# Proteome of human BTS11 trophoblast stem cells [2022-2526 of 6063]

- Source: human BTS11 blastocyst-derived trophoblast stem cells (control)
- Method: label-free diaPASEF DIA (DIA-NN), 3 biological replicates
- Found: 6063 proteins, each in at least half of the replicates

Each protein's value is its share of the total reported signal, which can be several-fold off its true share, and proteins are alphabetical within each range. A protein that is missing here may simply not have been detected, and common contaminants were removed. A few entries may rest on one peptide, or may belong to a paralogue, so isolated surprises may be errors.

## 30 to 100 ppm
- AAAS Aladin
- AARSD1 Alanyl-tRNA editing protein Aarsd1
- ABCB6 ATP-binding cassette sub-family B member 6
- ABHD10 Palmitoyl-protein thioesterase ABHD10, mitochondrial
- ACAA2 3-ketoacyl-CoA thiolase, mitochondrial
- ACBD3 Golgi resident protein GCP60
- ACO1 Cytoplasmic aconitate hydratase
- ACSF2 Medium-chain acyl-CoA ligase ACSF2, mitochondrial
- ACTR10 Actin-related protein 10
- AFDN Afadin
- AGPAT5 1-acyl-sn-glycerol-3-phosphate acyltransferase epsilon
- AGPS Alkyldihydroxyacetonephosphate synthase, peroxisomal
- AGTRAP Type-1 angiotensin II receptor-associated protein
- AK6 Adenylate kinase isoenzyme 6
- ALDH16A1 Aldehyde dehydrogenase family 16 member A1
- ALDH3A2 Aldehyde dehydrogenase family 3 member A2
- ALG8 Dolichyl pyrophosphate Glc1Man9GlcNAc2 alpha-1,3-glucosyltransferase
- AMDHD2 N-acetylglucosamine-6-phosphate deacetylase
- AMPD2 AMP deaminase 2
- ANK2/AFG3L2 Ankyrin-2
- ANKRD17/ANKHD1 Ankyrin repeat domain-containing protein 17
- ANXA4 Annexin A4
- APOO MICOS complex subunit MIC26
- APPL1 DCC-interacting protein 13-alpha
- AQR RNA helicase aquarius
- ARFGAP2 ADP-ribosylation factor GTPase-activating protein 2
- ARFIP2 Arfaptin-2
- ARGLU1 Arginine and glutamate-rich protein 1
- ARHGAP17 Rho GTPase-activating protein 17
- ARHGEF1 Rho guanine nucleotide exchange factor 1
- ARIH1 E3 ubiquitin-protein ligase ARIH1
- ARL15 ADP-ribosylation factor-like protein 15
- ARPC5L Actin-related protein 2/3 complex subunit 5-like protein
- ASCC3 Activating signal cointegrator 1 complex subunit 3
- ASS1 Argininosuccinate synthase
- ATG4B Cysteine protease ATG4B
- ATG7 Ubiquitin-like modifier-activating enzyme ATG7
- ATOX1 Copper transport protein ATOX1
- ATP5MF ATP synthase F(0) complex subunit f, mitochondrial
- ATP6AP2 Renin receptor
- ATXN7L3B Ataxin-7-like protein 3B
- AUH Methylglutaconyl-CoA hydratase, mitochondrial
- BABAM1 BRISC and BRCA1-A complex member 1
- BAD Bcl2-associated agonist of cell death
- BAG3 BAG family molecular chaperone regulator 3
- BARGIN/SH3BP1 Bargin
- BCL2L1 Bcl-2-like protein 1
- BIN1/AMPH/BIN2 Myc box-dependent-interacting protein 1
- BLMH Bleomycin hydrolase
- BLVRA Biliverdin reductase A
- BNIP1 Vesicle transport protein SEC20
- BOP1 Ribosome biogenesis protein BOP1
- CAPS Calcyphosin
- CAT Catalase
- CBFB Core-binding factor subunit beta
- CC2D1A Coiled-coil and C2 domain-containing protein 1A
- CCDC25 Coiled-coil domain-containing protein 25
- CCDC51 Mitochondrial potassium channel
- CCDC97 Coiled-coil domain-containing protein 97
- CCN1 CCN family member 1
- CCNB1 G2/mitotic-specific cyclin-B1
- CD99 CD99 antigen
- CDC123 Translation initiation factor eIF2 assembly protein
- CDC73 Parafibromin
- CDK11B/CDK11A Cyclin-dependent kinase 11B
- CDK5RAP3 CDK5 regulatory subunit-associated protein 3
- CDK6 Cyclin-dependent kinase 6
- CDK9 Cyclin-dependent kinase 9
- CEPT1 Choline/ethanolaminephosphotransferase 1
- CFAP20 Cilia- and flagella-associated protein 20
- CFDP1 Craniofacial development protein 1
- CHERP Calcium homeostasis endoplasmic reticulum protein
- CHP1 Calcineurin B homologous protein 1
- CLDN3 Claudin-3
- CLPX ATP-dependent clpX-like chaperone, mitochondrial
- CMTR1 Cap-specific mRNA (nucleoside-2'-O-)-methyltransferase 1
- CNOT1 CCR4-NOT transcription complex subunit 1
- COA3 Cytochrome c oxidase assembly factor 3 homolog, mitochondrial
- COASY Bifunctional coenzyme A synthase
- COL1A2 Collagen alpha-2(I) chain
- COMMD4 COMM domain-containing protein 4
- COMT Catechol O-methyltransferase
- COPS5 COP9 signalosome complex subunit 5
- COPS7A COP9 signalosome complex subunit 7a
- COPS7B COP9 signalosome complex subunit 7b
- CORO7 Coronin-7
- COX7B Cytochrome c oxidase subunit 7B, mitochondrial
- CPPED1 Serine/threonine-protein phosphatase CPPED1
- CPSF3 Cleavage and polyadenylation specificity factor subunit 3
- CREB1/ATF1 Cyclic AMP-responsive element-binding protein 1
- CROCC Rootletin
- CRYBG1 Beta/gamma crystallin domain-containing protein 1
- CSK Tyrosine-protein kinase CSK
- CSRP2 Cysteine and glycine-rich protein 2
- CST3 Cystatin-C
- CSTF3 Cleavage stimulation factor subunit 3
- CUL3 Cullin-3
- CUL4B Cullin-4B
- CUTC Copper homeostasis protein cutC homolog
- CZIB CXXC motif containing zinc binding protein
- DCAF4L2 DDB1- and CUL4-associated factor 4-like protein 2
- DCPS m7GpppX diphosphatase
- DDB2 DNA damage-binding protein 2
- DDRGK1 DDRGK domain-containing protein 1
- DDX20 Probable ATP-dependent RNA helicase DDX20
- DDX41 Probable ATP-dependent RNA helicase DDX41
- DERL3/DERL2 Derlin-3
- DHX30 ATP-dependent RNA helicase DHX30
- DIAPH3 Protein diaphanous homolog 3
- DNAJB6/DNAJB2/DNAJB8 DnaJ homolog subfamily B member 6
- DNAJC11 DnaJ homolog subfamily C member 11
- DNAJC19 Mitochondrial import inner membrane translocase subunit TIM14
- DNPEP Aspartyl aminopeptidase
- DPM3 Dolichol-phosphate mannosyltransferase subunit 3
- DPP9 Dipeptidyl peptidase 9
- DUSP3 Dual specificity protein phosphatase 3
- ECHDC3 Enoyl-CoA hydratase domain-containing protein 3, mitochondrial
- ECI2 Enoyl-CoA delta isomerase 2
- ECPAS Proteasome adapter and scaffold protein ECM29
- EEF1A2 Elongation factor 1-alpha 2
- EEFSEC Selenocysteine-specific elongation factor
- EFHD1/EFHD2 EF-hand domain-containing protein D1
- EI24 Etoposide-induced protein 2.4 homolog
- EIF1/EIF1B Eukaryotic translation initiation factor 1
- EIF2B1 Translation initiation factor eIF2B subunit alpha
- EIF2B3 Translation initiation factor eIF2B subunit gamma
- ELAC2 Zinc phosphodiesterase ELAC protein 2
- ELMOD2 ELMO domain-containing protein 2
- ELP1 Elongator complex protein 1
- ELP2 Elongator complex protein 2
- EMC10 ER membrane protein complex subunit 10
- EMC7 Endoplasmic reticulum membrane protein complex subunit 7
- EMG1 Ribosomal RNA small subunit methyltransferase NEP1
- ENOSF1 Mitochondrial enolase superfamily member 1
- EPB41L1 Band 4.1-like protein 1
- EPHA2/EPHB2/EPHB3/… Ephrin type-A receptor 2
- EPS15L1 Epidermal growth factor receptor substrate 15-like 1
- ERGIC1 Endoplasmic reticulum-Golgi intermediate compartment protein 1
- ERGIC2 Endoplasmic reticulum-Golgi intermediate compartment protein 2
- ERI1 3'-5' exoribonuclease 1
- EXOC5 Exocyst complex component 5
- EXOC7 Exocyst complex component 7
- EXOC8 Exocyst complex component 8
- EXOSC5 Exosome complex component RRP46
- EXOSC9 Exosome complex component RRP45
- FADS1 Acyl-CoA (8-3)-desaturase
- FAF1 FAS-associated factor 1
- FAM114A2 Protein FAM114A2
- FAM120A Constitutive coactivator of PPAR-gamma-like protein 1
- FBN1/FBN2 Fibrillin-1
- FKBP8 Peptidyl-prolyl cis-trans isomerase FKBP8
- FN1 Fibronectin
- FN3KRP Ketosamine-3-kinase
- FNBP1L Formin-binding protein 1-like
- FSD1 Fibronectin type III and SPRY domain-containing protein 1
- FTO Alpha-ketoglutarate-dependent dioxygenase FTO
- FTSJ3 pre-rRNA 2'-O-ribose RNA methyltransferase FTSJ3
- G3BP2 Ras GTPase-activating protein-binding protein 2
- GAA Lysosomal alpha-glucosidase
- GAK Cyclin-G-associated kinase
- GALK2 N-acetylgalactosamine kinase
- GAMT Guanidinoacetate N-methyltransferase
- GAN Gigaxonin
- GBA1 Lysosomal acid glucosylceramidase
- GBF1 Golgi-specific brefeldin A-resistance guanine nucleotide exchange factor 1
- GGCT Gamma-glutamylcyclotransferase
- GIGYF2 GRB10-interacting GYF protein 2
- GIPC1 PDZ domain-containing protein GIPC1
- GLA Alpha-galactosidase A
- GLG1 Golgi apparatus protein 1
- GLUL Glutamine synthetase
- GMFG/GMFB Glia maturation factor gamma
- GNAI1 Guanine nucleotide-binding protein G(i) subunit alpha-1
- GNE Bifunctional UDP-N-acetylglucosamine 2-epimerase/N-acetylmannosamine kinase
- GNG5/GNG5B Guanine nucleotide-binding protein G(I)/G(S)/G(O) subunit gamma-5
- GNPNAT1 Glucosamine 6-phosphate N-acetyltransferase
- GOPC Golgi-associated PDZ and coiled-coil motif-containing protein
- GPHN Gephyrin
- GPX8 Probable glutathione peroxidase 8
- GRWD1 Glutamate-rich WD repeat-containing protein 1
- GSKIP GSK3B-interacting protein
- GTF2F1 General transcription factor IIF subunit 1
- GTF3C1 General transcription factor 3C polypeptide 1
- GTSF1 Gametocyte-specific factor 1
- GUK1 Guanylate kinase
- HAPLN1 Hyaluronan and proteoglycan link protein 1
- HCCS Holocytochrome c-type synthase
- HIBADH 3-hydroxyisobutyrate dehydrogenase, mitochondrial
- HK2 Hexokinase-2
- HLA-C HLA class I histocompatibility antigen, C alpha chain
- HNRNPUL1 Heterogeneous nuclear ribonucleoprotein U-like protein 1
- HP1BP3 Heterochromatin protein 1-binding protein 3
- HPCAL1 Hippocalcin-like protein 1
- HSD17B11 Estradiol 17-beta-dehydrogenase 11
- HSP90AA4P Putative heat shock protein HSP 90-alpha A4
- HSPA14 Heat shock 70 kDa protein 14
- IDH3G Isocitrate dehydrogenase [NAD] subunit gamma, mitochondrial
- IGBP1 Immunoglobulin-binding protein 1
- IGF2BP2 Insulin-like growth factor 2 mRNA-binding protein 2
- ILKAP Integrin-linked kinase-associated serine/threonine phosphatase 2C
- IMPA1 Inositol monophosphatase 1
- IMPDH1 Inosine-5'-monophosphate dehydrogenase 1
- INS/INS-IGF2 Insulin
- ITGA3 Integrin alpha-3
- ITGA5 Integrin alpha-5
- ITIH5 Inter-alpha-trypsin inhibitor heavy chain H5
- ITSN1/ITSN2 Intersectin-1
- JAGN1 Protein jagunal homolog 1
- JMJD6 Bifunctional arginine demethylase and lysyl-hydroxylase JMJD6
- JTB Protein JTB
- KDELR1/KDELR2 ER lumen protein-retaining receptor 1
- KIAA1217 Sickle tail protein homolog
- KLC1/KLC2 Kinesin light chain 1
- KTN1 Kinectin
- LAD1 Ladinin-1
- LAMTOR2 Ragulator complex protein LAMTOR2
- LAP3 Cytosol aminopeptidase
- LARP4 La-related protein 4
- LAS1L Ribosomal biogenesis protein LAS1L
- LDLR Low-density lipoprotein receptor
- LEMD2 LEM domain-containing protein 2
- LETM1 Mitochondrial proton/calcium exchanger protein
- LIG1 DNA ligase 1
- LIMS1/LIMS2 LIM and senescent cell antigen-like-containing domain protein 1
- LIN7A/LIN7C Protein lin-7 homolog A
- LMAN1 Protein ERGIC-53
- LRBA Lipopolysaccharide-responsive and beige-like anchor protein
- LRRC40 Leucine-rich repeat-containing protein 40
- LSG1 Large subunit GTPase 1 homolog
- LSM12 Protein LSM12
- LYAR Cell growth-regulating nucleolar protein
- LYN Tyrosine-protein kinase Lyn
- LYRM4 LYR motif-containing protein 4
- LZIC Protein LZIC
- MAPK14 Mitogen-activated protein kinase 14
- MARCKSL1 MARCKS-related protein
- MAST4/MAST3/RPS6KA3/… Microtubule-associated serine/threonine-protein kinase 4
- MBNL2/MBNL1 Muscleblind-like protein 2
- MBNL3 Muscleblind-like protein 3
- MCU Calcium uniporter protein, mitochondrial
- MFAP1 Microfibrillar-associated protein 1
- MGLL Monoglyceride lipase
- MIPEP Mitochondrial intermediate peptidase
- MIX23 Protein MIX23
- MMS19 MMS19 nucleotide excision repair protein homolog
- MOB1B/MOB1A MOB kinase activator 1B
- MPZL1 Myelin protein zero-like protein 1
- MRPL11 Large ribosomal subunit protein uL11m
- MRPL18 Large ribosomal subunit protein uL18m
- MRPL19 Large ribosomal subunit protein bL19m
- MRPL27 Large ribosomal subunit protein bL27m
- MRPL3 Large ribosomal subunit protein uL3m
- MRPL37 Large ribosomal subunit protein mL37
- MRPL4 Large ribosomal subunit protein uL4m
- MRPL41 Large ribosomal subunit protein mL41
- MRPL46 Large ribosomal subunit protein mL46
- MRPL50 Large ribosomal subunit protein mL50
- MRPL9 Large ribosomal subunit protein bL9m
- MRPS15 Small ribosomal subunit protein uS15m
- MRPS17 Small ribosomal subunit protein uS17m
- MRPS33 Small ribosomal subunit protein mS33
- MSMO1 Methylsterol monooxygenase 1
- MTHFD2 Bifunctional methylenetetrahydrofolate dehydrogenase/cyclohydrolase, mitochondrial
- MTX2 Metaxin-2
- NAA20 N-alpha-acetyltransferase 20
- NAA25 N-alpha-acetyltransferase 25, NatB auxiliary subunit
- NAGA Alpha-N-acetylgalactosaminidase
- NARS2 Asparaginyl-tRNA synthetase
- NCK1 SH2/SH3 adapter protein NCK1
- NCOA5 Nuclear receptor coactivator 5
- NDUFA3 NADH dehydrogenase [ubiquinone] 1 alpha subcomplex subunit 3
- NDUFA6 NADH dehydrogenase [ubiquinone] 1 alpha subcomplex subunit 6
- NDUFAF2 NADH dehydrogenase [ubiquinone] 1 alpha subcomplex assembly factor 2
- NDUFAF3 NADH dehydrogenase [ubiquinone] 1 alpha subcomplex assembly factor 3
- NDUFAF4 NADH dehydrogenase [ubiquinone] 1 alpha subcomplex assembly factor 4
- NDUFB7 NADH dehydrogenase [ubiquinone] 1 beta subcomplex subunit 7
- NDUFC2 NADH dehydrogenase [ubiquinone] 1 subunit C2
- NDUFS3 NADH dehydrogenase [ubiquinone] iron-sulfur protein 3, mitochondrial
- NDUFS4 NADH dehydrogenase [ubiquinone] iron-sulfur protein 4, mitochondrial
- NDUFS8 NADH dehydrogenase [ubiquinone] iron-sulfur protein 8, mitochondrial
- NECAP1 Adaptin ear-binding coat-associated protein 1
- NFS1 Cysteine desulfurase
- NFU1 NFU1 iron-sulfur cluster scaffold homolog, mitochondrial
- NHP2 H/ACA ribonucleoprotein complex subunit 2
- NKRF NF-kappa-B-repressing factor
- NLE1 Notchless protein homolog 1
- NOB1 RNA-binding protein NOB1
- NOP10 H/ACA ribonucleoprotein complex subunit 3
- NPLOC4 Nuclear protein localization protein 4 homolog
- NPTN Neuroplastin
- NSA2 Ribosome biogenesis protein NSA2 homolog
- NTMT1 N-terminal Xaa-Pro-Lys N-methyltransferase 1
- NUCKS1 Nuclear ubiquitous casein and cyclin-dependent kinase substrate 1
- NUFIP2 FMR1-interacting protein NUFIP2
- NUMB Protein numb homolog
- NUP153 Nuclear pore complex protein Nup153
- NUP155 Nuclear pore complex protein Nup155
- NUP210 Nuclear pore membrane glycoprotein 210
- NUP35 Nucleoporin NUP35
- NUP43 Nucleoporin Nup43
- NUP88 Nuclear pore complex protein Nup88
- OGA Protein O-GlcNAcase
- OPA1 Dynamin-like GTPase OPA1, mitochondrial
- OSBP Oxysterol-binding protein 1
- P4HA2 Prolyl 4-hydroxylase subunit alpha-2
- PABPN1 Polyadenylate-binding protein 2
- PARD6B Partitioning defective 6 homolog beta
- PARN Poly(A)-specific ribonuclease PARN
- PARVB/PARVA Beta-parvin
- PBDC1 Protein PBDC1
- PBK Lymphokine-activated killer T-cell-originated protein kinase
- PDCD11 Protein RRP5 homolog
- PDF Peptide deformylase, mitochondrial
- PDS5A Sister chromatid cohesion protein PDS5 homolog A
- PELO Protein pelota homolog
- PFKFB2/PFKFB1/PFKFB3/… 6-phosphofructo-2-kinase/fructose-2,6-bisphosphatase 2
- PHLDA2 Pleckstrin homology-like domain family A member 2
- PITPNA Phosphatidylinositol transfer protein alpha isoform
- PITRM1 Presequence protease, mitochondrial
- PKP3 Plakophilin-3
- PLBD2 Putative phospholipase B-like 2
- PLEKHA6 Pleckstrin homology domain-containing family A member 6
- PLP2 Proteolipid protein 2
- PMEL Melanocyte protein PMEL
- PML Protein PML
- PNN Pinin
- POFUT1 GDP-fucose protein O-fucosyltransferase 1
- POGLUT2 Protein O-glucosyltransferase 2
- POLDIP2 Polymerase delta-interacting protein 2
- POLR1D DNA-directed RNA polymerases I and III subunit RPAC2
- POLR2B DNA-directed RNA polymerase II subunit RPB2
- POLR2E DNA-directed RNA polymerases I, II, and III subunit RPABC1
- POLR2L DNA-directed RNA polymerases I, II, and III subunit RPABC5
- PPIE Peptidyl-prolyl cis-trans isomerase E
- PPM1A Protein phosphatase 1A
- PPP2CA Serine/threonine-protein phosphatase 2A catalytic subunit alpha isoform
- PPP2R1B Serine/threonine-protein phosphatase 2A 65 kDa regulatory subunit A beta isoform
- PPP2R5C/PPP2R5D Serine/threonine-protein phosphatase 2A 56 kDa regulatory subunit gamma isoform
- PPP3CA Protein phosphatase 3 catalytic subunit alpha
- PPP4R1 Serine/threonine-protein phosphatase 4 regulatory subunit 1
- PPP5C Serine/threonine-protein phosphatase 5
- PPP6R3 Serine/threonine-protein phosphatase 6 regulatory subunit 3
- PPT1 Palmitoyl-protein thioesterase 1
- PPWD1 Peptidylprolyl isomerase domain and WD repeat-containing protein 1
- PRKAG1/PRKAG2 5'-AMP-activated protein kinase subunit gamma-1
- PRPF3 U4/U6 small nuclear ribonucleoprotein Prp3
- PRPF38A Pre-mRNA-splicing factor 38A
- PRPF4 U4/U6 small nuclear ribonucleoprotein Prp4
- PRPS1 Ribose-phosphate pyrophosphokinase 1
- PRPSAP2 Phosphoribosyl pyrophosphate synthase-associated protein 2
- PRRC2C Protein PRRC2C
- PSME4 Proteasome activator complex subunit 4
- PSMF1 Proteasome inhibitor PI31 subunit
- PSMG4 Proteasome assembly chaperone 4
- PTK2/PTK2B Focal adhesion kinase 1
- PTPN2 Tyrosine-protein phosphatase non-receptor type 2
- PTPRF Receptor-type tyrosine-protein phosphatase F
- PTRHD1 Putative peptidyl-tRNA hydrolase PTRHD1
- PUDP Pseudouridine-5'-phosphatase
- PUM1 Pumilio homolog 1
- PUM3 Pumilio homolog 3
- PUS1 Pseudouridylate synthase 1 homolog
- PUS7 Pseudouridylate synthase 7 homolog
- PYCR2 Pyrroline-5-carboxylate reductase 2
- PYM1 Partner of Y14 and mago
- RAB11FIP1 Rab11 family-interacting protein 1
- RAB3GAP2 Rab3 GTPase-activating protein non-catalytic subunit
- RAB6B Ras-related protein Rab-6B
- RABGGTA Geranylgeranyl transferase type-2 subunit alpha
- RABIF Guanine nucleotide exchange factor MSS4
- RAD50 DNA repair protein RAD50
- RAE1 mRNA export factor RAE1
- RANBP3 Ran-binding protein 3
- RBBP9 Serine hydrolase RBBP9
- RDH11 Retinol dehydrogenase 11
- RFC3 Replication factor C subunit 3
- RHOB Rho-related GTP-binding protein RhoB
- RNF7 RING-box protein 2
- RO60 RNA-binding protein RO60
- RPE/RPEL1 Ribulose-phosphate 3-epimerase
- RPF2 Ribosome production factor 2 homolog
- RPIA Ribose-5-phosphate isomerase
- RPL26L1 Ribosomal protein uL24-like
- RPL37 Large ribosomal subunit protein eL37
- RPS6KA3/RPS6KA2/RPS6KA1 Ribosomal protein S6 kinase alpha-3
- RPS6KA4 Ribosomal protein S6 kinase alpha-4
- RRAGB/RRAGA Ras-related GTP-binding protein B
- RRAGC/RRAGD Ras-related GTP-binding protein C
- RRAS2 Ras-related protein R-Ras2
- RRP9 U3 small nucleolar RNA-interacting protein 2
- RTF1 RNA polymerase-associated protein RTF1 homolog
- SACM1L Phosphatidylinositol-3-phosphatase SAC1
- SAMHD1 Deoxynucleoside triphosphate triphosphohydrolase SAMHD1
- SAR1B Small COPII coat GTPase SAR1B
- SART1 U4/U6.U5 tri-snRNP-associated protein 1
- SART3 Spliceosome associated factor 3, U4/U6 recycling protein
- SBNO2/SBNO1 Protein strawberry notch homolog 2
- SCAMP2 Secretory carrier-associated membrane protein 2
- SCARB2 Lysosome membrane protein 2
- SCPEP1 Retinoid-inducible serine carboxypeptidase
- SCRIB Protein scribble homolog
- SCYL1 N-terminal kinase-like protein
- SEC23IP SEC23-interacting protein
- SEC24A Protein transport protein Sec24A
- SEC24D Protein transport protein Sec24D
- SELENOT Thioredoxin reductase-like selenoprotein T
- SERPINB1 Leukocyte elastase inhibitor
- SETD3 Actin-histidine N-methyltransferase
- SF3B5 Splicing factor 3B subunit 5
- SIGLEC5/SIGLEC14 Sialic acid-binding Ig-like lectin 5
- SLC11A2 Natural resistance-associated macrophage protein 2
- SLC1A3 Excitatory amino acid transporter 1
- SLC30A1 Proton-coupled zinc antiporter SLC30A1
- SLC35B2 Adenosine 3'-phospho 5'-phosphosulfate transporter 1
- SLC5A6 Sodium-dependent multivitamin transporter
- SLC6A6 Sodium- and chloride-dependent taurine transporter
- SMARCC1 SWI/SNF complex subunit SMARCC1
- SMARCD2 SWI/SNF-related matrix-associated actin-dependent regulator of chromatin subfamily D member 2
- SMC3 Structural maintenance of chromosomes protein 3
- SMCHD1 Structural maintenance of chromosomes flexible hinge domain-containing protein 1
- SNAP29 Synaptosomal-associated protein 29
- SNRPC U1 small nuclear ribonucleoprotein C
- SNTB2 Beta-2-syntrophin
- SNX18 Sorting nexin-18
- SOD2 Superoxide dismutase [Mn], mitochondrial
- SORD Sorbitol dehydrogenase
- SPINT2 Kunitz-type protease inhibitor 2
- SPRYD4 SPRY domain-containing protein 4
- SQLE Squalene monooxygenase
- SRSF10 Serine/arginine-rich splicing factor 10
- SRSF11 Serine/arginine-rich splicing factor 11
- SRXN1 Sulfiredoxin-1
- SSR3 Translocon-associated protein subunit gamma
- STOM Stomatin
- STRN/STRN3/STRN4 Striatin
- STX3 Syntaxin-3
- STXBP1 Syntaxin-binding protein 1
- STXBP6 Syntaxin-binding protein 6
- SUMF2 Inactive C-alpha-formylglycine-generating enzyme 2
- SUPT5H Transcription elongation factor SPT5
- SYNE2 Nesprin-2
- SYNGR1 Synaptogyrin-1
- SYVN1 E3 ubiquitin-protein ligase synoviolin
- TACC1/TACC2 Transforming acidic coiled-coil-containing protein 1
- TACSTD2 Tumor-associated calcium signal transducer 2
- TBCD Tubulin-specific chaperone D
- TBCE Tubulin-specific chaperone E
- TCAF1 TRPM8 channel-associated factor 1
- TEX10 Testis-expressed protein 10
- THOC1 THO complex subunit 1
- THOC3 THO complex subunit 3
- TIAL1 Nucleolysin TIAR
- TMBIM1 Protein lifeguard 3
- TMED4 Transmembrane emp24 domain-containing protein 4
- TMEM11 Transmembrane protein 11, mitochondrial
- TMEM214 Transmembrane protein 214
- TMEM258 Dolichyl-diphosphooligosaccharide--protein glycosyltransferase subunit TMEM258
- TMEM41B Transmembrane protein 41B
- TNNC2/CALM1/CALM2/… Troponin C, skeletal muscle
- TNPO3 Transportin-3
- TNS3 Tensin-3
- TOMM22 Mitochondrial import receptor subunit TOM22 homolog
- TOR1AIP2 Torsin-1A-interacting protein 2
- TP53BP1 TP53-binding protein 1
- TPD52L1 Tumor protein D53
- TPK1 Thiamine pyrophosphokinase 1
- TRABD TraB domain-containing protein
- TRAPPC4 Trafficking protein particle complex subunit 4
- TRIP13 Pachytene checkpoint protein 2 homolog
- TRIP6 Thyroid receptor-interacting protein 6
- TRNT1 CCA tRNA nucleotidyltransferase 1, mitochondrial
- TSN Translin
- TSNAX Translin-associated protein X
- TSPO Translocator protein
- TSR1 Pre-rRNA-processing protein TSR1 homolog
- TST Thiosulfate sulfurtransferase
- TTC27 Tetratricopeptide repeat protein 27
- TUBB4B/TUBB2A/TUBB2B Tubulin beta-4B chain
- TXLNA Alpha-taxilin
- UBAP2L Ubiquitin-associated protein 2-like
- UBE2D2 Ubiquitin-conjugating enzyme E2 D2
- UBE2O (E3-independent) E2 ubiquitin-conjugating enzyme
- UBE2R2 Ubiquitin-conjugating enzyme E2 R2
- UBE3A Ubiquitin-protein ligase E3A
- UBFD1 Ubiquitin domain-containing protein UBFD1
- UBL4A Ubiquitin-like protein 4A
- UBXN7 UBX domain-containing protein 7
- UCK2/UCK1 Uridine-cytidine kinase 2
- USP11/USP4/USP15 Ubiquitin carboxyl-terminal hydrolase 11
- USP24 Ubiquitin carboxyl-terminal hydrolase 24
- USP8 Ubiquitin carboxyl-terminal hydrolase 8
- USP9Y/USP9X Ubiquitin carboxyl-terminal hydrolase 9Y
- VAMP2/VAMP3 Vesicle-associated membrane protein 2
- VKORC1L1 Vitamin K epoxide reductase complex subunit 1-like protein 1
- VMA21 Vacuolar ATPase assembly integral membrane protein VMA21
- VPS36 Vacuolar protein-sorting-associated protein 36
- VPS45 Vacuolar protein sorting-associated protein 45
- VPS4A Vacuolar protein sorting-associated protein 4A
- WASF2 Actin-binding protein WASF2
- WASL Actin nucleation-promoting factor WASL
- WBP11 WW domain-binding protein 11
- WDHD1 WD repeat and HMG-box DNA-binding protein 1
- WFS1 Wolframin
- XPO4 Exportin-4
- ZC3H15 Zinc finger CCCH domain-containing protein 15